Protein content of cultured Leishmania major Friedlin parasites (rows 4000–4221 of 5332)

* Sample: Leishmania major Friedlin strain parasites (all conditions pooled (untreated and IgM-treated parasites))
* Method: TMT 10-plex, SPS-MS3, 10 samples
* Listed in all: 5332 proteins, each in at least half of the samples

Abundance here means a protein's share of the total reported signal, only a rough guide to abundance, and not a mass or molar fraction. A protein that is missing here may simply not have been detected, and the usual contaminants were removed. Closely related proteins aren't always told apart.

| gene name | protein id | description | abundance (ppm) |
| --- | --- | --- | --- |
| LmjF.28.0970 | LmjF.28.0970:mRNA-p1 | hypothetical protein, conserved | 16 |
| LmjF.31.0480 | LmjF.31.0480:mRNA-p1 | hypothetical protein, conserved | 16 |
| LmjF.25.0810 | LmjF.25.0810:mRNA-p1 | hypothetical protein, conserved | 16 |
| LmjF.35.4320 | LmjF.35.4320:mRNA-p1 | HAD hydrolase, TIGR01456 family/HAD hydrolase, family IIA, putative | 16 |
| LmjF.09.0660 | LmjF.09.0660:mRNA-p1 | Methyltransferase TYW3, putative | 16 |
| LmjF.35.1970 | LmjF.35.1970:mRNA-p1 | ubx domain containing protein, putative | 16 |
| LmjF.17.1330 | LmjF.17.1330:mRNA-p1 | hypothetical protein, conserved | 16 |
| LmjF.35.5170 | LmjF.35.5170:mRNA-p1 | hypothetical protein, conserved | 16 |
| LmjF.35.4590 | LmjF.35.4590:mRNA-p1 | phosphatidylserine decarboxylase, putative | 16 |
| LmjF.27.2610 | LmjF.27.2610:mRNA-p1 | hypothetical protein, conserved | 16 |
| LmjF.35.0870 | LmjF.35.0870:mRNA-p1 | hypothetical protein, conserved | 16 |
| LmjF.25.2000 | LmjF.25.2000:mRNA-p1 | hypothetical protein, conserved | 16 |
| LmjF.13.0910 | LmjF.13.0910:mRNA-p1 | hypothetical protein, conserved | 16 |
| LmjF.35.2580 | LmjF.35.2580:mRNA-p1 | hypothetical protein, conserved | 16 |
| LmjF.30.1270 | LmjF.30.1270:mRNA-p1 | hypothetical protein, conserved | 16 |
| LmjF.32.1700 | LmjF.32.1700:mRNA-p1 | hypothetical protein, conserved | 16 |
| LmjF.19.1430 | LmjF.19.1430:mRNA-p1 | pre-RNA processing PIH1/Nop17, putative | 16 |
| LmjF.34.1120 | LmjF.34.1120:mRNA-p1 | Domain of Unknown Function (DUF1042), putative | 16 |
| LmjF.31.2730 | LmjF.31.2730:mRNA-p1 | emp24/gp25L/p24 family/GOLD, putative | 16 |
| LmjF.24.0390 | LmjF.24.0390:mRNA-p1 | hypothetical protein, conserved | 16 |
| LmjF.08.1090 | LmjF.08.1090:mRNA-p1 | histone deacetylase, putative | 16 |
| LmjF.28.1440 | LmjF.28.1440:mRNA-p1 | hypothetical protein, conserved | 16 |
| LmjF.31.1250 | LmjF.31.1250:mRNA-p1 | hypothetical protein, conserved | 16 |
| LmjF.23.1750 | LmjF.23.1750:mRNA-p1 | Qb-SNARE protein, putative | 16 |
| LmjF.11.0160 | LmjF.11.0160:mRNA-p1 | hypothetical protein, conserved | 16 |
| LmjF.23.0630 | LmjF.23.0630:mRNA-p1 | exocyst complex component Sec10, putative | 16 |
| LmjF.24.1350 | LmjF.24.1350:mRNA-p1 | hypothetical protein, conserved | 16 |
| LmjF.36.1660 | LmjF.36.1660:mRNA-p1 | tRNA pseudouridine synthase A, putative | 16 |
| LmjF.32.2860 | LmjF.32.2860:mRNA-p1 | hypothetical protein, conserved | 16 |
| LmjF.16.1340 | LmjF.16.1340:mRNA-p1 | hypothetical protein, conserved | 16 |
| LmjF.05.0430 | LmjF.05.0430:mRNA-p1 | hypothetical protein, conserved | 16 |
| LmjF.27.0530 | LmjF.27.0530:mRNA-p1 | hypothetical protein, conserved | 16 |
| LmjF.22.1000 | LmjF.22.1000:mRNA-p1 | hypothetical protein, conserved | 16 |
| LmjF.30.2750 | LmjF.30.2750:mRNA-p1 | hypothetical protein, conserved | 16 |
| LmjF.11.0860 | LmjF.11.0860:mRNA-p1 | hypothetical protein, conserved | 16 |
| LmjF.10.0670 | LmjF.10.0670:mRNA-p1 | hypothetical protein, conserved | 16 |
| LmjF.09.0105 | LmjF.09.0105:mRNA-p1 | hypothetical protein, conserved | 16 |
| LmjF.36.2180 | LmjF.36.2180:mRNA-p1 | protein-tyrosine phosphatase 1-like protein | 16 |
| LmjF.36.0870 | LmjF.36.0870:mRNA-p1 | pre-mRNA splicing factor ATP-dependent RNA helicase, putative | 16 |
| LmjF.35.4570 | LmjF.35.4570:mRNA-p1 | hypothetical protein, conserved | 16 |
| LmjF.36.1490 | LmjF.36.1490:mRNA-p1 | hypothetical protein, conserved | 16 |
| LmjF.33.1120 | LmjF.33.1120:mRNA-p1 | hypothetical protein, conserved | 16 |
| LmjF.30.0910 | LmjF.30.0910:mRNA-p1 | ubiquitin-protein ligase, putative | 16 |
| LmjF.34.2100 | LmjF.34.2100:mRNA-p1 | hypothetical protein, conserved | 16 |
| LmjF.35.1040 | LmjF.35.1040:mRNA-p1 | zinc finger CCCH domain containing protein 11 | 16 |
| LmjF.25.1690 | LmjF.25.1690:mRNA-p1 | chaperone protein DnaJ, putative | 16 |
| LmjF.02.0410 | LmjF.02.0410:mRNA-p1 | Kinetoplastid RNA editing protein 1, putative | 16 |
| LmjF.31.0620 | LmjF.31.0620:mRNA-p1 | hypothetical protein, conserved | 16 |
| LmjF.26.1440 | LmjF.26.1440:mRNA-p1 | hypothetical protein, conserved | 16 |
| LmjF.24.0490 | LmjF.24.0490:mRNA-p1 | Leucine Rich repeats (2 copies)/Leucine rich repeat, putative | 15 |
| LmjF.32.3460 | LmjF.32.3460:mRNA-p1 | exosome-associated protein 2, putative | 15 |
| LmjF.17.0500 | LmjF.17.0500:mRNA-p1 | hypothetical protein | 15 |
| LmjF.25.1150 | LmjF.25.1150:mRNA-p1 | alpha-tubulin N-acetyltransferase, putative | 15 |
| LmjF.19.0380 | LmjF.19.0380:mRNA-p1 | hypothetical protein, conserved | 15 |
| LmjF.35.2450 | LmjF.35.2450:mRNA-p1 | ubiquitin-protein ligase, putative | 15 |
| LmjF.36.1670 | LmjF.36.1670:mRNA-p1 | Protein of unknown function (DUF2419), putative | 15 |
| LmjF.01.0120 | LmjF.01.0120:mRNA-p1 | hypothetical protein, conserved | 15 |
| LmjF.13.0050 | LmjF.13.0050:mRNA-p1 | ribonuclease HII, putative | 15 |
| LmjF.27.0100 | LmjF.27.0100:mRNA-p1 | CMGC/RCK protein kinase, putative | 15 |
| LmjF.01.0060 | LmjF.01.0060:mRNA-p1 | hypothetical protein, conserved | 15 |
| LmjF.11.0730 | LmjF.11.0730:mRNA-p1 | hypothetical protein, conserved | 15 |
| LmjF.04.0790 | LmjF.04.0790:mRNA-p1 | hypothetical protein, conserved | 15 |
| LmjF.13.0790 | LmjF.13.0790:mRNA-p1 | hypothetical protein, conserved | 15 |
| LmjF.21.1350 | LmjF.21.1350:mRNA-p1 | PB1 domain containing protein, putative | 15 |
| LmjF.31.3120 | LmjF.31.3120:mRNA-p1 | phosphatidylethanolaminen-methyltransferase-lik e protein | 15 |
| LmjF.24.0360 | LmjF.24.0360:mRNA-p1 | UDP-galactose transporter | 15 |
| LmjF.11.0750 | LmjF.11.0750:mRNA-p1 | hypothetical protein, conserved | 15 |
| LmjF.27.0720 | LmjF.27.0720:mRNA-p1 | UBA/TS-N domain containing protein, putative | 15 |
| LmjF.21.0140 | LmjF.21.0140:mRNA-p1 | hypothetical protein, conserved | 15 |
| LmjF.21.0790 | LmjF.21.0790:mRNA-p1 | ras-related protein Rab21, putative | 15 |
| LmjF.03.0410 | LmjF.03.0410:mRNA-p1 | MFS transporter, putative | 15 |
| LmjF.35.1950 | LmjF.35.1950:mRNA-p1 | ATP11 protein, putative | 15 |
| LmjF.35.0720 | LmjF.35.0720:mRNA-p1 | hypothetical protein, conserved | 15 |
| LmjF.17.1310 | LmjF.17.1310:mRNA-p1 | methyltransferase domain containing protein, putative | 15 |
| LmjF.35.2950 | LmjF.35.2950:mRNA-p1 | pentatricopeptide repeat domain containing protein, putative | 15 |
| LmjF.26.0900 | LmjF.26.0900:mRNA-p1 | heat shock 70 protein-like protein | 15 |
| LmjF.26.1880 | LmjF.26.1880:mRNA-p1 | Domain of unknown function (DUF4460), putative | 15 |
| LmjF.12.0380 | LmjF.12.0380:mRNA-p1 | pumillio protein 4, putative | 15 |
| LmjF.24.1320 | LmjF.24.1320:mRNA-p1 | transport protein particle (TRAPP) component, putative | 15 |
| LmjF.03.0880 | LmjF.03.0880:mRNA-p1 | hypothetical protein, conserved | 15 |
| LmjF.04.0910 | LmjF.04.0910:mRNA-p1 | hypothetical protein, conserved | 15 |
| LmjF.35.5350 | LmjF.35.5350:mRNA-p1 | amino acid permease, putative | 15 |
| LmjF.14.0100 | LmjF.14.0100:mRNA-p1 | hypothetical protein, conserved | 15 |
| LmjF.32.0040 | LmjF.32.0040:mRNA-p1 | hypothetical protein, unknown function | 15 |
| LmjF.32.2600 | LmjF.32.2600:mRNA-p1 | hypothetical protein, conserved | 15 |
| LmjF.30.0900 | LmjF.30.0900:mRNA-p1 | hypothetical protein, conserved | 15 |
| LmjF.29.0400 | LmjF.29.0400:mRNA-p1 | RNA polymerase Rpb4, putative | 15 |
| LmjF.17.1210 | LmjF.17.1210:mRNA-p1 | MSP (Major sperm protein) domain containing protein, putative | 15 |
| LmjF.30.0740 | LmjF.30.0740:mRNA-p1 | hypothetical protein, conserved | 15 |
| LmjF.36.0520 | LmjF.36.0520:mRNA-p1 | hypothetical protein, conserved | 15 |
| LmjF.32.3320 | LmjF.32.3320:mRNA-p1 | cyclin 6, putative | 15 |
| LmjF.11.1370 | LmjF.11.1370:mRNA-p1 | tRNA pseudouridine synthase D (TruD), putative | 15 |
| LmjF.16.1620 | LmjF.16.1620:mRNA-p1 | hypothetical protein, conserved | 15 |
| LmjF.18.0870 | LmjF.18.0870:mRNA-p1 | hypothetical protein, conserved | 15 |
| LmjF.26.0100 | LmjF.26.0100:mRNA-p1 | hypothetical protein, conserved | 15 |
| LmjF.35.0060 | LmjF.35.0060:mRNA-p1 | hypothetical protein, conserved | 15 |
| LmjF.25.1520 | LmjF.25.1520:mRNA-p1 | protein kinase, putative | 15 |
| LmjF.16.0840 | LmjF.16.0840:mRNA-p1 | hypothetical protein, conserved | 15 |
| LmjF.23.0960 | LmjF.23.0960:mRNA-p1 | hypothetical protein, conserved | 15 |
| LmjF.24.0620 | LmjF.24.0620:mRNA-p1 | ubiquitin carboxyl-terminal hydrolase, putative | 15 |
| LmjF.18.0360 | LmjF.18.0360.2:mRNA-p1 | GPI-anchor transamidase subunit 8 (GPI8), putative | 15 |
| LmjF.19.1460 | LmjF.19.1460:mRNA-p1 | hypothetical protein, conserved | 15 |
| LmjF.36.0700 | LmjF.36.0700:mRNA-p1 | MP18 RNA editing complex protein, putative | 15 |
| LmjF.16.1070 | LmjF.16.1070:mRNA-p1 | hypothetical protein, conserved | 15 |
| LmjF.31.3030 | LmjF.31.3030:mRNA-p1 | hypothetical protein, unknown function | 15 |
| LmjF.25.1670 | LmjF.25.1670:mRNA-p1 | Mad2-like HORMA domain containing protein | 15 |
| LmjF.26.2300 | LmjF.26.2300:mRNA-p1 | hypothetical protein, conserved | 15 |
| LmjF.36.2540 | LmjF.36.2540:mRNA-p1 | C-4 sterol methyl oxidase, putative | 15 |
| LmjF.24.2000 | LmjF.24.2000:mRNA-p1 | Phosphorylated CTD interacting factor 1 WW domain containing protein, putative | 15 |
| LmjF.35.0380 | LmjF.35.0380:mRNA-p1 | thioredoxin, putative | 15 |
| LmjF.15.1560 | LmjF.15.1560:mRNA-p1 | condensin subunit 1, putative | 15 |
| LmjF.24.2280 | LmjF.24.2280:mRNA-p1 | TFIIH basal transcription factor complex helicase subunit, putative | 15 |
| LmjF.36.3320 | LmjF.36.3320:mRNA-p1 | hypothetical protein, conserved | 15 |
| LmjF.23.1650 | LmjF.23.1650:mRNA-p1 | Putative tRNA binding domain containing protein, putative | 15 |
| LmjF.35.2640 | LmjF.35.2640:mRNA-p1 | hypothetical protein, conserved | 15 |
| LmjF.30.3700 | LmjF.30.3700:mRNA-p1 | hypothetical protein, conserved | 15 |
| LmjF.10.0420 | LmjF.10.0420:mRNA-p1 | dihydroxyacetone kinase 1-like protein | 15 |
| LmjF.14.0320 | LmjF.14.0320:mRNA-p1 | Polyamine transporter 1 | 15 |
| LmjF.32.1250 | LmjF.32.1250:mRNA-p1 | ubiquitin hydrolase, putative | 15 |
| LmjF.17.1420 | LmjF.17.1420:mRNA-p1 | hypothetical protein, conserved | 14 |
| LmjF.16.1260 | LmjF.16.1260:mRNA-p1 | hypothetical protein, conserved | 14 |
| LmjF.32.0660 | LmjF.32.0660:mRNA-p1 | centrin, putative | 14 |
| LmjF.26.0710 | LmjF.26.0710:mRNA-p1 | Sphingosine kinase | 14 |
| LmjF.36.0350 | LmjF.36.0350:mRNA-p1 | hypothetical protein, conserved | 14 |
| LmjF.29.0200 | LmjF.29.0200:mRNA-p1 | SNF2 family N-terminal domain/Helicase conserved C-terminal domain containing protein, putative | 14 |
| LmjF.03.0130 | LmjF.03.0130:mRNA-p1 | acetyltransferase, putative | 14 |
| LmjF.27.0160 | LmjF.27.0160:mRNA-p1 | SET domain containing protein, putative | 14 |
| LmjF.29.2490 | LmjF.29.2490:mRNA-p1 | protein kinase, putative | 14 |
| LmjF.25.1300 | LmjF.25.1300:mRNA-p1 | PRP38 family, putative | 14 |
| LmjF.22.1050 | LmjF.22.1050:mRNA-p1 | major facilitator superfamily, putative | 14 |
| LmjF.29.0710 | LmjF.29.0710:mRNA-p1 | bardet-biedl syndrome 7 protein | 14 |
| LmjF.36.0900 | LmjF.36.0900:mRNA-p1 | SNF1-related protein kinases, putative | 14 |
| LmjF.36.0150 | LmjF.36.0150:mRNA-p1 | 6-phosphofructo-2-kinase/fructose-2,6-bisphosphatas, putative | 14 |
| LmjF.36.3030 | LmjF.36.3030:mRNA-p1 | clathrin coat assembly protein-like protein | 14 |
| LmjF.35.4520 | LmjF.35.4520:mRNA-p1 | Protein of unknown function (DUF962), putative | 14 |
| LmjF.36.2530 | LmjF.36.2530:mRNA-p1 | ATP-dependent DEAD/H RNA helicase, putative | 14 |
| LmjF.36.5710 | LmjF.36.5710:mRNA-p1 | Cullin binding, putative | 14 |
| LmjF.36.4980 | LmjF.36.4980:mRNA-p1 | hypothetical protein, conserved | 14 |
| LmjF.34.1080 | LmjF.34.1080:mRNA-p1 | amastin-like surface protein, putative | 14 |
| LmjF.10.0590 | LmjF.10.0590:mRNA-p1 | hypothetical protein, conserved | 14 |
| LmjF.33.0640 | LmjF.33.0640:mRNA-p1 | hypothetical protein, conserved | 14 |
| LmjF.11.1010 | LmjF.11.1010:mRNA-p1 | inositol-1,4,5-trisphosphate (IP3) 5-phosphatase, putative | 14 |
| LmjF.33.0870 | LmjF.33.0870:mRNA-p1 | hypothetical protein, conserved | 14 |
| LmjF.28.0460 | LmjF.28.0460:mRNA-p1 | hypothetical protein, conserved | 14 |
| LmjF.35.4020 | LmjF.35.4020:mRNA-p1 | Bem46-like serine peptidase | 14 |
| LmjF.23.0720 | LmjF.23.0720:mRNA-p1 | RNA recognition motif. (a.k.a. RRM, RBD, or RNP domain), putative | 14 |
| LmjF.30.0170 | LmjF.30.0170:mRNA-p1 | Rubisco LSMT substrate-binding, putative | 14 |
| LmjF.04.1210 | LmjF.04.1210:mRNA-p1 | casein kinase I, putative | 14 |
| LmjF.28.2900 | LmjF.28.2900:mRNA-p1 | oligomeric golgi complex component 8, putative | 14 |
| LmjF.16.1150 | LmjF.16.1150:mRNA-p1 | hypothetical protein, conserved | 14 |
| LmjF.16.0700 | LmjF.16.0700:mRNA-p1 | hypothetical protein, conserved | 14 |
| LmjF.24.2170 | LmjF.24.2170:mRNA-p1 | Protein of unknown function N-terminal domain (DUF2450)/Protein of unknown function C-terminus (DUF2451), putative | 14 |
| LmjF.30.0140 | LmjF.30.0140:mRNA-p1 | Yip1 domain containing protein, putative | 14 |
| LmjF.02.0070 | LmjF.02.0070:mRNA-p1 | hypothetical protein, conserved | 14 |
| LmjF.11.0560 | LmjF.11.0560:mRNA-p1 | transcription modulator/accessory protein, putative | 14 |
| LmjF.25.2150 | LmjF.25.2150:mRNA-p1 | BRO1-like domain containing protein, putative | 14 |
| LmjF.24.0500 | LmjF.24.0500:mRNA-p1 | hypothetical protein, conserved | 14 |
| LmjF.33.2590 | LmjF.33.2590:mRNA-p1 | hypothetical protein, conserved | 14 |
| LmjF.31.1620 | LmjF.31.1620:mRNA-p1 | Protein of unknown function DUF84, putative | 14 |
| LmjF.34.3160 | LmjF.34.3160:mRNA-p1 | hypothetical protein, conserved | 14 |
| LmjF.15.0430 | LmjF.15.0430:mRNA-p1 | hypothetical protein, conserved | 14 |
| LmjF.35.4660 | LmjF.35.4660:mRNA-p1 | small nuclear RNA gene activation protein (SNAP) 50, putative | 14 |
| LmjF.20.1320 | LmjF.20.1320:mRNA-p1 | hypothetical protein, conserved | 14 |
| LmjF.34.2485 | LmjF.34.2485:mRNA-p1 | hypothetical protein, conserved | 14 |
| LmjF.33.1110 | LmjF.33.1110:mRNA-p1 | hypothetical protein, conserved | 14 |
| LmjF.29.0560 | LmjF.29.0560:mRNA-p1 | exonuclease, putative | 14 |
| LmjF.05.0930 | LmjF.05.0930:mRNA-p1 | ubiquitin-conjugating enzyme E2, putative | 14 |
| LmjF.36.4590 | LmjF.36.4590:mRNA-p1 | PHD-like zinc-binding domain containing protein, putative | 14 |
| LmjF.13.1020 | LmjF.13.1020:mRNA-p1 | Cryptococcal mannosyltransferase 1, putative | 14 |
| LmjF.29.1630 | LmjF.29.1630:mRNA-p1 | Zn-finger domain protein, putative | 14 |
| LmjF.32.3960 | LmjF.32.3960:mRNA-p1 | hypothetical protein, conserved | 14 |
| LmjF.30.3100 | LmjF.30.3100:mRNA-p1 | hypothetical protein, conserved | 14 |
| LmjF.31.1490 | LmjF.31.1490.1:mRNA-p1 | hypothetical protein, conserved | 14 |
| LmjF.30.0240 | LmjF.30.0240:mRNA-p1 | hypothetical protein, conserved | 14 |
| LmjF.17.0720 | LmjF.17.0720:mRNA-p1 | hypothetical protein, conserved | 14 |
| LmjF.09.0780 | LmjF.09.0780:mRNA-p1 | Domain of unknown function (DUF4464), putative | 14 |
| LmjF.13.1300 | LmjF.13.1300:mRNA-p1 | Complex 1 protein (LYR family), putative | 14 |
| LmjF.23.1240 | LmjF.23.1240:mRNA-p1 | hypothetical protein, conserved | 14 |
| LmjF.29.0410 | LmjF.29.0410:mRNA-p1 | hypothetical protein, conserved | 14 |
| LmjF.16.0400 | LmjF.16.0400:mRNA-p1 | hypothetical protein, conserved | 14 |
| LmjF.29.0240 | LmjF.29.0240:mRNA-p1 | serine/threonine protein kinase RIO1, putative | 14 |
| LmjF.28.0200 | LmjF.28.0200:mRNA-p1 | hypothetical protein, conserved | 14 |
| LmjF.36.5980 | LmjF.36.5980:mRNA-p1 | hypothetical protein, unknown function | 14 |
| LmjF.33.1900 | LmjF.33.1900:mRNA-p1 | vesicular protein trafficking mediator, putative | 14 |
| LmjF.35.3570 | LmjF.35.3570:mRNA-p1 | Fusaric acid resistance protein-like, putative | 14 |
| LmjF.28.0310 | LmjF.28.0310:mRNA-p1 | hypothetical protein, conserved | 13 |
| LmjF.32.1780 | LmjF.32.1780:mRNA-p1 | hypothetical protein, conserved | 13 |
| LmjF.35.4870 | LmjF.35.4870:mRNA-p1 | hypothetical protein, conserved | 13 |
| LmjF.08.0460 | LmjF.08.0460:mRNA-p1 | hypothetical protein, unknown function | 13 |
| LmjF.31.0360 | LmjF.31.0360:mRNA-p1 | CRAL/TRIO domain containing protein, putative | 13 |
| LmjF.36.0330 | LmjF.36.0330:mRNA-p1 | ribonuclease HII, putative | 13 |
| LmjF.35.3470 | LmjF.35.3470:mRNA-p1 | acyl transferase-like protein, putative | 13 |
| LmjF.09.1020 | LmjF.09.1020:mRNA-p1 | LEM3 (ligand-effect modulator 3) family / CDC50 family, putative | 13 |
| LmjF.23.1590 | LmjF.23.1590:mRNA-p1 | oxidoreductase-like protein | 13 |
| LmjF.36.0280 | LmjF.36.0280:mRNA-p1 | hypothetical protein, conserved | 13 |
| LmjF.24.0240 | LmjF.24.0240:mRNA-p1 | WD repeat protein | 13 |
| LmjF.18.0980 | LmjF.18.0980:mRNA-p1 | hypothetical protein, conserved | 13 |
| LmjF.31.2530 | LmjF.31.2530:mRNA-p1 | hypothetical protein, conserved | 13 |
| LmjF.33.0450 | LmjF.33.0450:mRNA-p1 | hypothetical protein, conserved | 13 |
| LmjF.35.0770 | LmjF.35.0770:mRNA-p1 | rRNA dimethyltransferase, putative | 13 |
| LmjF.20.0680 | LmjF.20.0680:mRNA-p1 | Protein of unknown function (DUF775), putative | 13 |
| LmjF.36.4090 | LmjF.36.4090:mRNA-p1 | hypothetical protein, conserved | 13 |
| LmjF.26.1910 | LmjF.26.1910:mRNA-p1 | deoxyhypusine hydroxylase, putative | 13 |
| LmjF.34.2840 | LmjF.34.2840:mRNA-p1 | selenocysteine-specific elongation factor, putative | 13 |
| LmjF.29.0950 | LmjF.29.0950:mRNA-p1 | hypothetical protein, conserved | 13 |
| LmjF.29.1610 | LmjF.29.1610:mRNA-p1 | Integral membrane protein S linking to the trans Golgi network, putative | 13 |
| LmjF.24.0930 | LmjF.24.0930:mRNA-p1 | hypothetical protein, conserved | 13 |
| LmjF.35.3610 | LmjF.35.3610:mRNA-p1 | cyclophilin 7, putative | 13 |
| LmjF.06.0550 | LmjF.06.0550:mRNA-p1 | hypothetical protein, conserved | 13 |
| LmjF.34.2660 | LmjF.34.2660:mRNA-p1 | Vps52 / Sac2 family, putative | 13 |
| LmjF.22.0610 | LmjF.22.0610:mRNA-p1 | ubiquitin-conjugating enzyme-like protein | 13 |
| LmjF.01.0320 | LmjF.01.0320:mRNA-p1 | poly(A) export protein, putative | 13 |
| LmjF.15.0110 | LmjF.15.0110:mRNA-p1 | hypothetical protein, conserved | 13 |
| LmjF.28.2650 | LmjF.28.2650:mRNA-p1 | membrane-bound acid phosphatase, putative | 13 |
| LmjF.28.0620 | LmjF.28.0620:mRNA-p1 | ULK family pseudokinase, putative | 13 |
| LmjF.24.1080 | LmjF.24.1080:mRNA-p1 | DNAJ domain protein, putative | 13 |
| LmjF.36.4760 | LmjF.36.4760:mRNA-p1 | hypothetical protein, conserved | 13 |
| LmjF.28.1980 | LmjF.28.1980:mRNA-p1 | hypothetical protein, conserved | 13 |
| LmjF.24.1650 | LmjF.24.1650:mRNA-p1 | hypothetical protein, conserved | 13 |
| LmjF.27.2160 | LmjF.27.2160:mRNA-p1 | hypothetical protein, conserved | 13 |
| LmjF.01.0350 | LmjF.01.0350:mRNA-p1 | hypothetical protein, conserved | 13 |
| LmjF.11.0950 | LmjF.11.0950:mRNA-p1 | hypothetical protein, conserved | 13 |